Title: IGKV1-9, Immunoglobulin kappa variable 1-9, Homo sapiens [A0A0C4DH69]

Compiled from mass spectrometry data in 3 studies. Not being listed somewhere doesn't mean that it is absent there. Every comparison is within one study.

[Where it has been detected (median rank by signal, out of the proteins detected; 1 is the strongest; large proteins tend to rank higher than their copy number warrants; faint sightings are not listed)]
synovial fluid [#92 of 180 (1 study)]
gingival crevicular fluid [#450 of 880 (1 study)]
anterior lens capsule [#3600 of 5500 (1 study)]